**Plin4 (Perilipin 4), Rattus norvegicus**

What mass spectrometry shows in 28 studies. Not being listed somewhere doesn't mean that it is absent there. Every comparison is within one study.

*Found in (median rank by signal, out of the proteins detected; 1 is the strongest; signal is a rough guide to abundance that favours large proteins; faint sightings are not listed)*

- right ventricle  rank 240 of 5300 (1 study)
- left ventricle  rank 250 of 5400 (1 study)
- heart  rank 260 of 4200 (9 studies, middle half 180 to 350)
- left atrium  rank 330 of 5600 (1 study)
- heart left ventricle  rank 260 of 3300 (5 studies, 68 to 1000)
- right atrium  rank 360 of 5700 (1 study)
- plantaris muscle  rank 290 of 1100 (1 study)
- skeletal muscle  rank 810 of 3400 (1 study)
- tibialis anterior muscle  rank 380 of 640 (1 study)
- colon  rank 770 of 1800 (1 study)
- bone marrow mesenchymal stromal cells  rank 1900 of 7300 (1 study)
- cardiomyocytes  rank 2300 of 5500 (1 study)
- trigeminal ganglion  rank 3200 of 4800 (1 study)
- NR8383 cells  rank 3900 of 6000 (1 study)
- hippocampus  rank 4900 of 8500 (2 studies, 4300 to 5500)

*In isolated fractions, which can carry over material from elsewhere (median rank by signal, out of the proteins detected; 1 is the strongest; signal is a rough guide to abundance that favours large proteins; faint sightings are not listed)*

- right ventricle, mitochondria  rank 120 of 2500 (1 study)

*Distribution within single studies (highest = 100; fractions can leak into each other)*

- left ventricle 100, right ventricle 96, left atrium 59, right atrium 45
- skeletal muscle 100, lung 6

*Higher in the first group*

- NHE6 knockout vs wild type, in hippocampus of young (1.5-month-old) male rats: 1.5-fold (n=7)
- NHE6 knockout vs wild type, in hippocampus of 8.5-month-old male rats: 1.5-fold (n=7)

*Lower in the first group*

- myocardial infarction vs sham operation, 15 days after operation, in heart tissue of rats: 2-fold (n=3)
- Tbx18 transduction vs GFP transduction, in neonatal rat ventricular myocytes in culture: 1.7-fold (n=5)

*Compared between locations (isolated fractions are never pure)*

- defect callus with scaffold vs contralateral bone, diabetic rats, 21 days, in femoral bone tissue of rats: 1.9-fold higher (n=4)
- left atrium vs left ventricle, in heart tissue of rats: 1.7-fold lower (n=3)
- right atrium vs right ventricle, in heart tissue of rats: 2.1-fold lower (n=3)
- leg muscle vs kidney, in Rattus norvegicus: quantified only in leg muscle (n=4)